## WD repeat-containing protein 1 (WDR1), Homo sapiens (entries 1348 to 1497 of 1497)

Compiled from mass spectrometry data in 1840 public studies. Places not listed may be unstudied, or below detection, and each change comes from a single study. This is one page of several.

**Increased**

- pancreatic ductal adenocarcinoma vs normal, in formalin-fixed paraffin-embedded pancreas tissue from people: 2.7× (n=9)
- 5 uM brequinar (7 days) vs DMSO, in human PaTu-8902 pancreatic cancer cells: 1.3× (n=3)
- PC3 prostate cancer cells vs benign RWPE-1 cells, both in MEM, in human PC3 prostate cancer cells vs human RWPE-1 benign prostate epithelial cells: 1.7× (n=3)
- signet ring carcinoma cells vs non-cancerous epithelial cells, in laser-microdissected cells from formalin-fixed prostate tissue of a patient with signet ring cell carcinoma: 1.6× (n=3)
- doxycycline-induced EWSR1-FLI1 knockdown vs untreated, in human RD-ES Ewing sarcoma cells with doxycycline-inducible EWSR1-FLI1 shRNA: 1.6× (n=3)
- day 8 vs day 0 of neuronal induction, 2D culture, in human ReNcell neural stem cells differentiated into neurons: 1.3× (n=2)
- day 18 vs day 0 of neuronal induction, 2D culture, in human ReNcell neural stem cells differentiated into neurons: 1.5× (n=2)
- periprosthetic joint infection vs non-infectious arthroplasty failure, in sonicate fluid from arthroplasty components removed at revision surgery from people: 1.7× (n=24)
- TNF plus cycloheximide (24 h) vs before treatment, in culture supernatant of human THP-1 cells: 1.6× (n=4)
- PMA-differentiated M0 macrophages vs undifferentiated THP-1 monocytes, in PMA-differentiated human THP-1 macrophages vs human THP-1 cells: 1.7× (n=3)
- CKD stage 3 vs healthy controls, in urine of adult people: 3.2× (n=6)
- CKD stage 5 vs CKD stage 1, in urine of adult people: 6.2× (n=9)
- reconditioning with whole blood vs decellularized, in tissue-engineered human veins: 1.4× (n=15)

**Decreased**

- term vs second trimester gestation, in extracellular vesicles isolated from human amniotic fluid: 1.8× (n=6)
- SARS-CoV-2 infection vs mock, in primary human brain astrocytes cultured from healthy cortical tissue: 1.4× (n=3)
- HIV-1 and SARS-CoV-2 co-infection vs mock, in primary human brain astrocytes cultured from healthy cortical tissue: 2× (n=3)
- EBV infection (2 days) vs uninfected, in primary B cells isolated from human peripheral blood and cultured: 1.3× (n=3)
- EBV infection (4 days) vs uninfected, in primary B cells isolated from human peripheral blood and cultured: 1.3× (n=3)
- EBV infection (7 days) vs uninfected, in primary B cells isolated from human peripheral blood and cultured: 1.3× (n=3)
- ARDS vs healthy control, in sorted CD14++CD16- classical blood monocytes of adults: 1.6× (n=4)
- adipogenic differentiation (14 days) vs undifferentiated, in human bone marrow-derived mesenchymal stromal cells expanded in culture: 1.9× (n=5)
- bone marrow (immature) reticulocytes vs circulating reticulocytes, in human bone marrow reticulocytes vs human circulating reticulocytes isolated from peripheral blood: 1.6× (n=4)
- c9+FTLD-TDP vs healthy control, in brain tissue from human donors: 2× (n=10)
- day 25 vs day 0 of differentiation, in human cerebral organoids derived from stem cells: 1.4× (n=4)
- day 43 vs day 0 of differentiation, in human cerebral organoids derived from stem cells: 1.4× (n=4)
- conversion into adipocyte-like cells vs non-converted fibroblasts, in normal human dermal fibroblasts cultured in vitro: 1.9× (n=6)
- 30 days of differentiation vs undifferentiated stem cells, in human neocortex-derived neuroepithelial stem cell cultures: 2.3× (n=3)
- 60 days of differentiation vs undifferentiated stem cells, in human neocortex-derived neuroepithelial stem cell cultures: 2.6× (n=3)
- 90 days of differentiation vs undifferentiated stem cells, in human neocortex-derived neuroepithelial stem cell cultures: 2.2× (n=3)
- 120 days of differentiation vs undifferentiated stem cells, in human neocortex-derived neuroepithelial stem cell cultures: 2.4× (n=2)
- cerebral amyloid angiopathy vs non-demented controls (Braak 0-3), in frontal cortex tissue homogenates from human donors: 1.8× (n=5)
- L444P GCase overexpression vs empty vector, in human Flp-In T-REx HEK293 cells inducibly expressing V5-FLAG-tagged GCase or empty vector: 1.3× (n=2)
- HCMV infection (48 h) vs mock, in wild-type cells, in human HFF-1 foreskin fibroblasts: 1.5× (n=4)
- HCMV infection (72 h) vs mock, in wild-type cells, in human HFF-1 foreskin fibroblasts: 1.7× (n=4)
- HCMV infection (72 h) vs mock, in ZAP knockout cells, in human HFF-1 foreskin fibroblasts: 1.7× (n=4)
- MG132 (from 2 h after infection) vs no MG132, in vaccinia virus infection at 12 h, in human HFFF-TERT fibroblasts: 1.3× (n=3)
- MERS-CoV infection (24 h) vs mock, in human Huh7 hepatoma cells: 1.3× (n=3)
- iPSC 201B7 vs parental dermal fibroblasts, in human induced pluripotent stem cells 201B7 vs human dermal fibroblasts HDF1388 in culture: 1.7× (n=3)
- aneurysm tissue without thrombus vs control aorta, in infrarenal abdominal aorta tissue from human adults: 2× (n=5)
- day 7 of differentiation vs day 0 iPSCs, in human Ff-I01 iPSCs differentiated into hepatocyte-like cells in 2D culture: 1.7× (n=3)
- day 9 of differentiation vs day 0 iPSCs, in human Ff-I01 iPSCs differentiated into hepatocyte-like cells in 2D culture: 1.5× (n=3)
- day 11 of differentiation vs day 0 iPSCs, in human Ff-I01 iPSCs differentiated into hepatocyte-like cells in 2D culture: 1.9× (n=3)
- day 13 of differentiation vs day 0 iPSCs, in human Ff-I01 iPSCs differentiated into hepatocyte-like cells in 2D culture: 1.9× (n=3)
- day 17 of differentiation vs day 0 iPSCs, in human Ff-I01 iPSCs differentiated into hepatocyte-like cells in 2D culture: 1.7× (n=2)
- ATP6V1E1 knockdown vs non-targeting control, in lysosomes isolated by Lyso-IP from human K562 CRISPRi cells (total lysosomal extract): 1.3× (n=3)
- differentiation day 3 (72 h) vs proliferating myoblasts (day -1), in immortalized human KM155C25 skeletal muscle satellite cells: 1.6× (n=3)
- differentiation day 4 (96 h) vs proliferating myoblasts (day -1), in immortalized human KM155C25 skeletal muscle satellite cells: 1.7× (n=3)
- formalin-fixed paraffin-embedded vs fresh frozen preservation, in WHO grade I meningioma tumour tissue from patients: 1.6× (n=8)
- TA shRNA knockdown vs wild type (10 days), in human MKL-1 Merkel cell carcinoma cells: 1.7× (n=3)
- neural progenitor cells vs pluripotent stem cells, in neural progenitor cells differentiated from human induced pluripotent stem cells vs human induced pluripotent stem cells: 1.7× (n=6)
- FLCN knockout vs FLCN wild-type, in human RPTEC/TERT1 renal proximal tubular epithelial cells: 1.5× (n=3)
- differentiated vs undifferentiated, wild type, in human SH-SY5Y neuroblastoma cells: 1.6× (n=3)
- synovial sarcoma vs undifferentiated pleomorphic sarcoma, in formalin-fixed paraffin-embedded soft tissue sarcoma tumours from patients: 1.7× (n=8)
- 8 days vs 0 min of differentiation, in human pluripotent stem cells differentiating into cerebral organoids: 1.4× (n=4)
- oxaliplatin vs untreated, both with scramble siRNA, in human SW620 colorectal cancer cells: 2.7× (n=3)
- oxaliplatin vs untreated, both with OGT knockdown, in human SW620 colorectal cancer cells: 2.1× (n=3)
- chronic vs acute stimulation at day 6, in in vitro stimulated primary human T cells: 1.5× (n=3)
- chronic vs acute stimulation at day 8, in in vitro stimulated primary human T cells: 1.6× (n=3)
- squamous cell carcinoma vs basal cell carcinoma, in tumour interstitial fluid from human skin tumour biopsies: 1.7× (n=7)
- TNF plus Smac mimetic plus IDN-6556 (7 h) vs untreated, in culture supernatant of human U937 cells: 2.2× (n=4)

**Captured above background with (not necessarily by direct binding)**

- anti-PP4C vs IgG, control shRNA, in immunoprecipitates from human 59M ovarian cancer cells: 3× (n=3)
- NCAP-GFP-His pull-down vs GFP-His alone, both after 100 µM arsenite for 1 h, in anti-His pull-downs from human A549 lung carcinoma cells transfected with GFP-His-tagged constructs: 2.8× (n=3)
- biotin-labelled surface pull-down vs no-biotin control, in surface-biotinylated proteins from immortalized human astrocyte cell line: quantified only in Astro biotin (n=3)
- IL-23alpha co-IP vs empty vector, both UV-irradiated, in co-immunoprecipitates from transfected human cells: 5.1× (n=3)
- Sid bait pull-down vs resin without bait, untreated cells, in Sid-bait resin pull-downs from human cultured cells: 6.9× (n=3)
- FLAG-TurboID-UPF1 vs FLAG-TurboID alone, in wild-type cells, in streptavidin pull-downs of biotinylated proteins from human Flp-In T-REx 293 cells expressing FLAG-TurboID constructs: quantified only in UPF1 WT (n=3)
- FLAG-BGRL pull-down vs empty vector, in anti-FLAG pull-downs from human HCT116 cells: 2.5× (n=6)
- HUWE1 pull-down vs IgG control, HUWE1-WT cells, in immunoprecipitates from human HCT116 cells with the wild-type HUWE1 cysteine re-introduced at the endogenous locus: quantified only in WT HUWE1 IP (n=3)
- alkyne probe ABP816 pull-down vs DMSO, in streptavidin pull-downs of probe-labelled HEK293 cell lysate: 2.2× (n=3)
- alkyne probe ABP865 pull-down vs DMSO, in streptavidin pull-downs of probe-labelled HEK293 cell lysate: 2.8× (n=3)
- TMEM192-3xHA vs TMEM192-2xFLAG IP, in TECPR2 mutant cells, in lysosome immunoprecipitations from human 293T cells expressing tagged TMEM192: quantified only in MUT HA LysoIP (n=4)
- anti-GFP vs anti-IgG pull-down, cells expressing GFP, in immunoprecipitates from human HEK293T cells: 3.6× (n=3)
- anti-GFP vs anti-IgG pull-down, cells expressing GFP-SPP, in immunoprecipitates from human HEK293T cells: quantified only in anti-GFP, GFP-SPP (n=3)
- anti-GFP vs anti-IgG pull-down, cells expressing mRFP-Q74 and GFP, in immunoprecipitates from human HEK293T cells: 3× (n=3)
- anti-GFP vs anti-IgG pull-down, cells expressing mRFP-Q74 and GFP-SPP, in immunoprecipitates from human HEK293T cells: 2.1× (n=3)
- induced MC089-FLAG pull-down vs empty vector pull-down, in anti-FLAG pull-downs from human HEK293T cells: 5.2× (n=4)
- AIFM1-HA pull-down vs mock, in anti-HA pull-downs from human HEK293T AIFM1 knockout cells: 2.2× (n=4)
- MCP-BEL1-VP16x2 pull-down vs unfused MCP pull-down, in anti-FLAG pull-downs from human HEK293T cells expressing dCas9 and a CXCR4-targeting gRNA: quantified only in BEL1-VP16x2 (n=4)
- MCP-VP16x2-BEL1 pull-down vs unfused MCP pull-down, in anti-FLAG pull-downs from human HEK293T cells expressing dCas9 and a CXCR4-targeting gRNA: quantified only in VP16x2-BEL1 (n=4)
- MCP-VIRF2-ICP4-11-MLLx3 pull-down vs unfused MCP pull-down, in anti-FLAG pull-downs from human HEK293T cells expressing dCas9 and a CXCR4-targeting gRNA: quantified only in VIRF2-ICP4-MLLx3 (n=4)
- FLAG-BGRL pull-down vs empty vector, in anti-FLAG pull-downs from human HKE3 cells: 3.2× (n=8)
- anti-AAK1 IP from wild-type vs AAK1 knockout cells, in anti-AAK1 immunoprecipitates from human hTERT RPE1 cells: 9.9× (n=4)
- CDK5RAP2 pull-down vs no-antibody control, both nocodazole-treated, in centrosome-bait immunoprecipitates from iPSC-derived human neural stem cells (day 15): quantified only in CDK5RAP2 nocodazole (n=4)
- IFNAR1-TurboID vs Lyn11-GFP-TurboID, no IFN-α2, in streptavidin pull-downs of biotinylated proteins from human MRC-5/hTERT lung fibroblasts expressing TurboID fusions: quantified only in IFNAR1 0 min (n=2)
- IFNAR1-TurboID vs Lyn11-GFP-TurboID, both with IFN-α2 for 20 min, in streptavidin pull-downs of biotinylated proteins from human MRC-5/hTERT lung fibroblasts expressing TurboID fusions: quantified only in IFNAR1 20 min (n=3)
- IFNAR1-TurboID vs Lyn11-GFP-TurboID, both with IFN-α2 for 60 min, in streptavidin pull-downs of biotinylated proteins from human MRC-5/hTERT lung fibroblasts expressing TurboID fusions: quantified only in IFNAR1 60 min (n=3)
- IRF9-TurboID vs TurboID-GFP, both with IFN-α2 for 20 min, in streptavidin pull-downs of biotinylated proteins from human MRC-5/hTERT lung fibroblasts expressing TurboID fusions: 8.5× (n=3)
- OB-b3 probe vs parent compound OB-b alone, in streptavidin-type (NeutrAvidin) enrichment of probe-labelled proteins from human SJSA-1 cells: quantified only in probe (n=4)

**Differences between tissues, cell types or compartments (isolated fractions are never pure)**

- embryonal carcinoma cells vs foreskin fibroblasts, in Homo sapiens: 1.9× lower (n=3)
- primary adipocytes vs stromal vascular fraction, in Homo sapiens: 3.1× lower (n=7)
- anion exchange late peak vs early peak, in guanidine-HCl extracts of thoracic aortic aneurysm tissue from patients: 2× higher (n=3)
- density fraction 4 (endo-lysosomal-enriched EVs) vs fraction 1 (plasma membrane-enriched EVs), in extracellular vesicles isolated by density gradient from postmortem brain tissue of individuals with Alzheimer's disease: 2.4× higher (n=8)
- density fraction 8 vs fraction 1, in extracellular vesicles isolated by density gradient from postmortem brain tissue of individuals with Alzheimer's disease: 2.7× higher (n=5)
- immune-enriched vs tumor-enriched cellular neighborhood, in archival FFPE triple-negative breast cancer tissue, laser-microdissected cellular neighborhoods: 2× higher (n=4)
- cancer-associated fibroblasts vs cancer cell lines, in Homo sapiens: 2.8× higher (n=3)
- P1 subpopulation vs unfractionated bulk sEVs, in Homo sapiens cardiac progenitor cells extracellular vesicles: 2× higher (n=4)
- P2 subpopulation vs unfractionated bulk sEVs, in Homo sapiens cardiac progenitor cells extracellular vesicles: 1.5× lower (n=4)
- P1 vs P2 subpopulation, in small extracellular vesicles from human cardiac progenitor cell cultures, SEC-separated: 3.2× higher (n=4)
- nucleus vs cytosol, resting cells, in Homo sapiens CD4+ T cells: 3.8× lower (n=3)
- membrane/organelle fraction vs cytosol, resting cells, in Homo sapiens CD4+ T cells: 3.4× lower (n=3)
- CD8+ T cells vs B cells, in Homo sapiens: 2.2× higher (n=4)
- artery vs adjacent parenchyma, non-demented control, in Homo sapiens: 1.6× higher (n=4)
- isolated cerebral vessels vs bulk cortical tissue, in cortical brain tissue of healthy adult humans: 3.9× lower (n=4)
- supermeres vs extracellular vesicle pellet, 3D culture, in conditioned medium of human DiFi colorectal cancer cells: 2.3× lower (n=3)
- heavy EVs vs small EVs, in conditioned medium of human DiFi colorectal cancer cells grown in a 3D hollow-fiber bioreactor: quantified only in Small EVs (n=4)
- non-vesicular fraction vs small EVs, in conditioned medium of human DiFi colorectal cancer cells grown in a 3D hollow-fiber bioreactor: quantified only in Small EVs (n=4)
- embryonic stem cells vs foreskin fibroblasts, in Homo sapiens: 2.4× lower (n=3)
- fibroblastic foci vs IPF alveoli, in laser-capture microdissected formalin-fixed lung tissue from humans: 1.8× higher (n=12)
- fibroblasts vs iPSCs, in Homo sapiens: 2× higher (n=3)
- foreskin fibroblasts vs H9 embryonic stem cells, in Homo sapiens: 1.8× higher (n=3)
- foreskin fibroblasts vs HS980 embryonic stem cells, in Homo sapiens: 1.6× higher (n=3)
- tumor cell regions vs cancer-associated fibroblast regions, in Homo sapiens: 3.1× lower (n=3)
- HBMEC/ciB vs hCMEC/D3 plasma membrane, in Homo sapiens plasma membrane: 1.6× higher (n=3)
- nuclear fraction vs cytoplasmic fraction, in Homo sapiens HEK293F cells: 2.8× lower (n=4)
- hepatic stellate cells vs hepatocytes, in Homo sapiens: 6.7× higher (n=3)
- HT-29 cells vs iPSCs, in Homo sapiens: 1.3× higher (n=3)
- Huh-7 Lunet hepatoma cells vs HEK293 cells, in Homo sapiens: 3.3× higher (n=4)
- HUVECs vs iPSCs, in Homo sapiens: 3.5× higher (n=3)
- hiPS cells vs HEK293 cells, both carrying inducible KRAB-dCas9, in Homo sapiens: 2.5× higher (n=3)
- neurites vs somata, wild-type ZNF804A, in Homo sapiens iPSC-derived cortical neurons: 2× higher (n=5)
- 100,000 g pellet vs 10,000 g pellet, in extracellular vesicles from conditioned medium of human Jurkat cells: 1.7× higher (n=3)
- KURAMOCHI vs OVSAHO cells, in Homo sapiens: 2.3× higher (n=6)
- KURAMOCHI vs CAOV3 cells, in Homo sapiens: 2.2× higher (n=6)
- CD44-negative GLAST-negative oligodendrocyte-like cells vs CD44-positive GLAST-positive astrocyte-like cells, in sorted cells of the IDH1-mutant astrocytoma-derived line LGG275 after growth factor withdrawal: 1.5× lower (n=3)
- liver sinusoidal endothelial cells vs hepatocytes, in Homo sapiens: 4.8× higher (n=3)
- low-density vs normal-density neutrophils, both from G-CSF-treated donors, in Homo sapiens: 1.8× lower (n=6)
- MCF-7 vs HEK293 cells, in Homo sapiens: 1.6× higher (n=3)
- MDA-MB-453 exosomes vs MCF7 exosomes, in Homo sapiens extracellular vesicles: 3× higher (n=4)
- extracellular vesicle fraction vs soluble factor fraction, in serum-free conditioned medium of human MRC5 lung fibroblasts: 2.2× lower (n=5)
- nucleus vs cytosol, in human neural stem cells: 1.5× lower (n=4)
- stroma vs tumor epithelium, in Homo sapiens: 1.8× higher (n=15)
- PC3 vs 22RV1 cells, both vehicle controls in full medium, in Homo sapiens: 3.6× higher (n=2)
- RKO cells vs iPSCs, in Homo sapiens: 1.5× lower (n=3)
- tumor cell compartment vs stroma compartment, primary tumor, in Homo sapiens: 2.5× lower (n=12)
- spinal cord vs cerebral cortex, in formalin-fixed paraffin-embedded mid-gestation human fetal brain tissue (14-16 gestational weeks): 2× higher (n=6)
- small extracellular vesicles vs cell lysate, in human SW480 colorectal cancer cells: 4× higher (n=3)
- large extracellular vesicles vs cell lysate, in human SW480 colorectal cancer cells: 4.4× higher (n=3)
- small membrane-bound remnants vs cell lysate, in human SW480 colorectal cancer cells: 2.7× higher (n=3)
- small extracellular vesicles vs cell lysate, in human SW620 colorectal cancer cells: 5.8× higher (n=3)
- large extracellular vesicles vs cell lysate, in human SW620 colorectal cancer cells: 7× higher (n=3)
- small membrane-bound remnants vs cell lysate, in human SW620 colorectal cancer cells: 3.1× higher (n=3)
- fibroblast-like synoviocytes vs mesenchymal stromal cells, in Homo sapiens: 1.8× lower (n=5)
- extracellular vesicles vs whole cell lysate, in Homo sapiens trophectoderm stem cells: 2.3× higher (n=6)
- U-937 cells vs Jurkat cells, in Homo sapiens: 2.5× lower (n=3, technical repeats)
- whole adipose tissue vs stromal vascular fraction, in Homo sapiens: 1.7× lower (n=7)

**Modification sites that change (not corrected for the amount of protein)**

- K104 ubiquitylation (GlyGly on lysine) (O75083): atrial fibrillation vs sinus rhythm, in left atrial appendage tissue of patients undergoing cardiac valve surgery: 1.7× higher (n=3)
- K223 acetylation (O75083): HDAC3 knockout with catalytically inactive HDAC3 vs wild type, in human HAP1 cells: 1.4× lower (n=3)
- S473 phosphorylation (O75083): 10% serum (10 min) vs untreated, in human cardiac myocytes (HCM) in culture: 2.2× lower (n=4)
- Y66 phosphotyrosine (O75083): CRP-XL (10 µg/ml, 5 min) vs resting, in washed blood platelets from healthy adult volunteers: 1.7× lower (n=5)
- Y96 phosphotyrosine (O75083): CRP-XL (10 µg/ml, 5 min) vs resting, in washed blood platelets from healthy adult volunteers: 2× lower (n=5)